Os01g0271200 glutamate--tRNA ligase in Oryza sativa

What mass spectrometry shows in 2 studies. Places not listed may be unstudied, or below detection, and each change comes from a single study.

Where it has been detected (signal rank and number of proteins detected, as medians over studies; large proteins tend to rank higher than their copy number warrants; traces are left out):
seed; no. 1500 of 6000 (1 study)
leaf; no. 3100 of 7000 (2 studies, 1100 to 5200)

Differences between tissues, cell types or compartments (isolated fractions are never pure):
Oryza sativa; seed vs leaf: 5.7-fold higher (n=3)